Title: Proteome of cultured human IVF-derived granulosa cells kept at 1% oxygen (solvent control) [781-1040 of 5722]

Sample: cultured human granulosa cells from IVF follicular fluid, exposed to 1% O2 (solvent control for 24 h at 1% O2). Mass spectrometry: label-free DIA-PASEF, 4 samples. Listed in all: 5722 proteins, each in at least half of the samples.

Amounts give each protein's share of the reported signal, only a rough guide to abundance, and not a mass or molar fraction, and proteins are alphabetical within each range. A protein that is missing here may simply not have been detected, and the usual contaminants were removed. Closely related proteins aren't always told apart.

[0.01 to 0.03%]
Gene	Name
AARS1	Alanine--tRNA ligase, cytoplasmic
ACOT7	Cytosolic acyl coenzyme A thioester hydrolase
ACTA2/ACTG2	Actin, aortic smooth muscle
ADAR	Double-stranded RNA-specific adenosine deaminase
ADPGK	ADP-dependent glucokinase
ADRM1	Proteasomal ubiquitin receptor ADRM1
ADSS2	Adenylosuccinate synthetase isozyme 2
AIFM1	Apoptosis-inducing factor 1, mitochondrial
AIMP1	Aminoacyl tRNA synthase complex-interacting multifunctional protein 1
AK2	Adenylate kinase 2, mitochondrial
AK3	GTP:AMP phosphotransferase AK3, mitochondrial
ALAD	Delta-aminolevulinic acid dehydratase
ALDH2	Aldehyde dehydrogenase, mitochondrial
ANP32E	Acidic leucine-rich nuclear phosphoprotein 32 family member E
ANXA7	Annexin A7
AP1M1	AP-1 complex subunit mu-1
AP2A1	AP-2 complex subunit alpha-1
AP2M1	AP-2 complex subunit mu
ARF5	ADP-ribosylation factor 5
ARL1	ADP-ribosylation factor-like protein 1
ARL8B	ADP-ribosylation factor-like protein 8B
ARPC1B	Actin-related protein 2/3 complex subunit 1B
ATP5MF	ATP synthase F(0) complex subunit f, mitochondrial
ATP5MK	ATP synthase F(0) complex subunit k, mitochondrial
ATP6V0D1	V-type proton ATPase subunit d 1
BCLAF1	Bcl-2-associated transcription factor 1
BLVRA	Biliverdin reductase A
BLVRB	Flavin reductase (NADPH)
BOLA2	BolA-like protein 2
BPNT2	Golgi-resident adenosine 3',5'-bisphosphate 3'-phosphatase
BUB3	Mitotic checkpoint protein BUB3
BZW1	eIF5-mimic protein 2
C1QBP	Complement component 1 Q subcomponent-binding protein, mitochondrial
CAPN1	Calpain-1 catalytic subunit
CASP3	Caspase-3
CAV1	Caveolin-1
CD44	CD44 antigen
CDKN1B	Cyclin-dependent kinase inhibitor 1B
CES2	Cocaine esterase
CHCHD3	MICOS complex subunit MIC19
CMAS	N-acylneuraminate cytidylyltransferase
COL4A1	Collagen alpha-1(IV) chain
COPE	Coatomer subunit epsilon
COPZ1	Coatomer subunit zeta-1
CORO1C	Coronin-1C
COTL1	Coactosin-like protein
CPNE3	Copine-3
CPSF7	Cleavage and polyadenylation specificity factor subunit 7
CRABP2	Cellular retinoic acid-binding protein 2
CSTF2	Cleavage stimulation factor subunit 2
CTNNA1	Catenin alpha-1
CTSC	Dipeptidyl peptidase 1
CTTN	Src substrate cortactin
CUTA	Protein CutA
CYFIP1	Cytoplasmic FMR1-interacting protein 1
DBNL	Drebrin-like protein
DDAH2	Putative hydrolase DDAH2
DDX5	Probable ATP-dependent RNA helicase DDX5
DDX6	Probable ATP-dependent RNA helicase DDX6
DNAJC1	DnaJ homolog subfamily C member 1
DNAJC3	DnaJ homolog subfamily C member 3
DNASE2	Deoxyribonuclease-2-alpha
DNM2	Dynamin-2
DNPEP	Aspartyl aminopeptidase
DPM1	Dolichol-phosphate mannosyltransferase subunit 1
DPP7	Dipeptidyl peptidase 2
DUOX2	Dual oxidase 2
DYNC1LI2	Cytoplasmic dynein 1 light intermediate chain 2
EDF1	Endothelial differentiation-related factor 1
EGLN1	Egl nine homolog 1
EHD1	EH domain-containing protein 1
EIF1AX	Eukaryotic translation initiation factor 1A, X-chromosomal
EIF2S2	Eukaryotic translation initiation factor 2 subunit 2
EIF2S3	Eukaryotic translation initiation factor 2 subunit 3
EIF3A	Eukaryotic translation initiation factor 3 subunit A
EIF3E	Eukaryotic translation initiation factor 3 subunit E
EIF3G	Eukaryotic translation initiation factor 3 subunit G
EIF3H	Eukaryotic translation initiation factor 3 subunit H
EIF3I	Eukaryotic translation initiation factor 3 subunit I
EIF4G2	Eukaryotic translation initiation factor 4 gamma 2
EMC1	ER membrane protein complex subunit 1
EML4	Echinoderm microtubule-associated protein-like 4
EPRS1	Bifunctional glutamate/proline--tRNA ligase
ERAP1	Endoplasmic reticulum aminopeptidase 1
ESYT1	Extended synaptotagmin-1
ESYT2	Extended synaptotagmin-2
ETFA	Electron transfer flavoprotein subunit alpha, mitochondrial
FAF2	FAS-associated factor 2
FH	Fumarate hydratase, mitochondrial
FUBP3	Far upstream element-binding protein 3
GART	Trifunctional purine biosynthetic protein adenosine-3
GCN1	Stalled ribosome sensor GCN1
GET3	ATPase GET3
GLB1	Beta-galactosidase
GLOD4	Glyoxalase domain-containing protein 4
GLRX3	Glutaredoxin-3
GMPPB	Mannose-1-phosphate guanylyltransferase catalytic subunit beta
GNG12	Guanine nucleotide-binding protein G(I)/G(S)/G(O) subunit gamma-12
GPX4	Phospholipid hydroperoxide glutathione peroxidase GPX4
GRB14	Growth factor receptor-bound protein 14
GRPEL1	GrpE protein homolog 1, mitochondrial
GSPT1	Eukaryotic peptide chain release factor GTP-binding subunit ERF3A
H1-10	Histone H1.10
H2AX/H2AC1	Histone H2AX
HAGH	Hydroxyacylglutathione hydrolase, mitochondrial
HARS1	Histidine--tRNA ligase, cytoplasmic
HDLBP	Vigilin
HK2	Hexokinase-2
HMGB2	High mobility group protein B2
HMGN3	High mobility group nucleosome-binding domain-containing protein 3
HSD17B1	17-beta-hydroxysteroid dehydrogenase type 1
HSDL2	Hydroxysteroid dehydrogenase-like protein 2
HSPH1	Heat shock protein 105 kDa
ILVBL	2-hydroxyacyl-CoA lyase 2
ISOC1	Isochorismatase domain-containing protein 1
ITGA6	Integrin alpha-6
ITPR1	Inositol 1,4,5-trisphosphate-gated calcium channel ITPR1
JPT2	Jupiter microtubule associated homolog 2
KRR1	KRR1 small subunit processome component homolog
KRT19	Keratin, type I cytoskeletal 19
LAMTOR1	Ragulator complex protein LAMTOR1
LCP1	Plastin-2
LRP1	Prolow-density lipoprotein receptor-related protein 1
LRRC47	Leucine-rich repeat-containing protein 47
LSM2	U6 snRNA-associated Sm-like protein LSm2
LXN	Latexin
MACROH2A2	Core histone macro-H2A.2
MAPK1	Mitogen-activated protein kinase 1
MAT2A	S-adenosylmethionine synthase isoform type-2
MBNL2	Muscleblind-like protein 2
MCFD2	Multiple coagulation factor deficiency protein 2
MESD	LRP chaperone MESD
MSI2	RNA-binding protein Musashi homolog 2
MYH10	Myosin-10
MYO1B	Unconventional myosin-Ib
MYO1C	Unconventional myosin-Ic
NAP1L4	Nucleosome assembly protein 1-like 4
NAPA	Alpha-soluble NSF attachment protein
NCEH1	Neutral cholesterol ester hydrolase 1
NCSTN	Nicastrin
NDRG1	Protein NDRG1
NDUFA10	NADH dehydrogenase [ubiquinone] 1 alpha subcomplex subunit 10, mitochondrial
NDUFA4	Cytochrome c oxidase subunit NDUFA4
NDUFB10	NADH dehydrogenase [ubiquinone] 1 beta subcomplex subunit 10
NDUFB4	NADH dehydrogenase [ubiquinone] 1 beta subcomplex subunit 4
NDUFS1	NADH-ubiquinone oxidoreductase 75 kDa subunit, mitochondrial
NHP2	H/ACA ribonucleoprotein complex subunit 2
NIBAN2	Protein Niban 2
NOP56	Nucleolar protein 56
NOP58	Nucleolar protein 58
NPC2	NPC intracellular cholesterol transporter 2
NPM1	Nucleophosmin
NSF	Vesicle-fusing ATPase
NUDT21	Cleavage and polyadenylation specificity factor subunit 5
NUMA1	Nuclear mitotic apparatus protein 1
NUP210	Nuclear pore membrane glycoprotein 210
OCIAD1	OCIA domain-containing protein 1
PAFAH1B3	Platelet-activating factor acetylhydrolase IB subunit alpha1
PBDC1	Protein PBDC1
PDAP1	28 kDa heat- and acid-stable phosphoprotein
PDCD6IP	Programmed cell death 6-interacting protein
PDHB	Pyruvate dehydrogenase E1 component subunit beta, mitochondrial
PDIA5	Protein disulfide-isomerase A5
PDLIM4	PDZ and LIM domain protein 4
PDLIM7	PDZ and LIM domain protein 7
PDXDC1	Pyridoxal-dependent decarboxylase domain-containing protein 1
PEA15	Astrocytic phosphoprotein PEA-15
PFDN2	Prefoldin subunit 2
PHGDH	D-3-phosphoglycerate dehydrogenase
PKP1	Plakophilin-1
PLOD3	Multifunctional procollagen lysine hydroxylase and glycosyltransferase LH3
PMM2	Phosphomannomutase 2
PON2	Serum paraoxonase/arylesterase 2
PPA2	Inorganic pyrophosphatase 2, mitochondrial
PPIF	Peptidyl-prolyl cis-trans isomerase F, mitochondrial
PPME1	Protein phosphatase methylesterase 1
PPP1CA	Serine/threonine-protein phosphatase PP1-alpha catalytic subunit
PPP3CA	Protein phosphatase 3 catalytic subunit alpha
PPT1	Palmitoyl-protein thioesterase 1
PRAF2	PRA1 family protein 2
PRKAR1A	cAMP-dependent protein kinase type I-alpha regulatory subunit
PRPS1	Ribose-phosphate pyrophosphokinase 1
PSMA2	Proteasome subunit alpha type-2
PSMD1	26S proteasome non-ATPase regulatory subunit 1
PSMD2	26S proteasome non-ATPase regulatory subunit 2
PSMD4	26S proteasome non-ATPase regulatory subunit 4
PSME2	Proteasome activator complex subunit 2
PTPA	Serine/threonine-protein phosphatase 2A activator
QARS1	Glutamine--tRNA ligase
RAB27A	Ras-related protein Rab-27A
RAP1BL/RAP1B	Ras-related protein Rap-1b-like protein
RBM14	RNA-binding protein 14
RBM25	RNA-binding protein 25
RBM8A	RNA-binding protein 8A
RCC2	Protein RCC2
RCN2	Reticulocalbin-2
RCN3	Reticulocalbin-3
RECQL	ATP-dependent DNA helicase Q1
RPL37A	Large ribosomal subunit protein eL43
RPL38	Large ribosomal subunit protein eL38
RSU1	Ras suppressor protein 1
RTCB	RNA-splicing ligase RtcB homolog
SACM1L	Phosphatidylinositol-3-phosphatase SAC1
SAFB	Scaffold attachment factor B1
SAMM50	Sorting and assembly machinery component 50 homolog
SARS1	Serine--tRNA ligase, cytoplasmic
SCARB2	Lysosome membrane protein 2
SCCPDH	Saccharopine dehydrogenase-like oxidoreductase
SCFD1	Sec1 family domain-containing protein 1
SCP2	Sterol carrier protein 2
SDHB	Succinate dehydrogenase [ubiquinone] iron-sulfur subunit, mitochondrial
SEC13	Protein SEC13 homolog
SEC62	Translocation protein SEC62
SELENOF	Selenoprotein F
SEPTIN11	Septin-11
SEPTIN9	Septin-9
SERPINB1	Leukocyte elastase inhibitor
SF3B1	Splicing factor 3B subunit 1
SLC16A1	Monocarboxylate transporter 1
SLC25A4	ADP/ATP translocase 1
SLC2A1	Solute carrier family 2, facilitated glucose transporter member 1
SLC30A7	Zinc transporter 7
SNRPA	U1 small nuclear ribonucleoprotein A
SNRPB2	U2 small nuclear ribonucleoprotein B''
SNRPF	Small nuclear ribonucleoprotein F
SQSTM1	Sequestosome-1
SRP14	Signal recognition particle 14 kDa protein
SRP68	Signal recognition particle subunit SRP68
SRPRB	Signal recognition particle receptor subunit beta
SSRP1	FACT complex subunit SSRP1
STAT1	Signal transducer and activator of transcription 1-alpha/beta
STMN1	Stathmin
STOML2	Stomatin-like protein 2, mitochondrial
SUCLG1	Succinate--CoA ligase [ADP/GDP-forming] subunit alpha, mitochondrial
SUGT1	Protein SGT1 homolog
SYNPO	Synaptopodin
TAP2	Antigen peptide transporter 2
TCAF1	TRPM8 channel-associated factor 1
THRAP3	Thyroid hormone receptor-associated protein 3
TIA1	Cytotoxic granule associated RNA binding protein TIA1
TMEM109	Voltage-gated monoatomic cation channel TMEM109
TMEM245	Transmembrane protein 245
TMT1A	Thiol S-methyltransferase TMT1A
TMX4	Thioredoxin-related transmembrane protein 4
TNPO1	Transportin-1
TOMM34	Mitochondrial import receptor subunit TOM34
TOR1AIP2	Torsin-1A-interacting protein 2
TRIR	Telomerase RNA component interacting RNase
UAP1	UDP-N-acetylhexosamine pyrophosphorylase
UBE2I	SUMO-conjugating enzyme UBC9
UFD1	Ubiquitin recognition factor in ER-associated degradation protein 1
UFL1	E3 UFM1-protein ligase 1
VARS1	Valine--tRNA ligase
VCAM1	Vascular cell adhesion protein 1
VPS29	Vacuolar protein sorting-associated protein 29
VPS4B	Vacuolar protein sorting-associated protein 4B
XPNPEP1	Xaa-Pro aminopeptidase 1
YARS1	Tyrosine--tRNA ligase, cytoplasmic
YWHAH	14-3-3 protein eta
ZNF207	BUB3-interacting and GLEBS motif-containing protein ZNF207